Phf13 – PHD finger protein 13 in Mus musculus [Q8K2W6]

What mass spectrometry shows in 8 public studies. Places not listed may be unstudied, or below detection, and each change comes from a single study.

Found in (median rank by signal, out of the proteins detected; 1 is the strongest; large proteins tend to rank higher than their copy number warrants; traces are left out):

- MII oocytes  #1600 of 5200 (2 studies, 540 to 2700)
- late 1-cell embryo  #2900 of 5200 (2 studies, 2700 to 3100)

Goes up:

- sorted male germ cells from mouse testis; early pachytene vs zygotene spermatocytes: quantified only in Early pachytene (n=3)

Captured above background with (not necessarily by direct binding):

- anti-TET1 ChIP-MS pull-downs from mouse embryonic stem cells grown in serum plus LIF; TET1 pull-down from wild-type cells vs Tet1 knockout cells: quantified only in wild type (n=3)

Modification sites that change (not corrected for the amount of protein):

- S123 phosphorylation (Q8K2W6): mouse Ba/F3 pro-B cells expressing JAK2; EPO vs untreated, wild-type JAK2: 2.7x higher (n=4)
- S123 phosphorylation (Q8K2W6): mouse Ba/F3 pro-B cells expressing JAK2; ruxolitinib and EPO vs EPO alone, wild-type JAK2: 3.8x lower (n=4)
- S123 phosphorylation (Q8K2W6): ULK1/ULK2 double knockout mouse embryonic fibroblasts; HBSS starvation (1 h) vs fed DMEM, in ULK1-re-expressing cells: 5.5x lower (n=5)
- S123 phosphorylation (Q8K2W6): quiescent primary lung fibroblasts from mice, grown to confluence in culture; 32 °C vs 37 °C, both in 350 mOsm/l medium: 2.8x lower (n=2)
- S16 phosphorylation (Q8K2W6): mouse embryonic stem cells grown in SILAC medium; etoposide (0.5 µM, 4 h) vs untreated: 1.6x lower (n=2)